Glycine max LOC100790605 – asparagine--tRNA ligase [I1K622]

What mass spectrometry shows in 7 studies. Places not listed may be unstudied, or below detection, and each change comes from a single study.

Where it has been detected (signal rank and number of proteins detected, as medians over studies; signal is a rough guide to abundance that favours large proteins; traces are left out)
root: no. 540 of 5500 (1 study)
seed: no. 590 of 3500 (1 study)
radicle: no. 580 of 3100 (1 study)
miso (microbial community with Glycine max): no. 370 of 1200 (1 study)
alternative protein food: no. 840 of 4300 (1 study)
tofu: no. 530 of 1300 (1 study)
leaf: no. 1100 of 4500 (2 studies, 690 to 1500)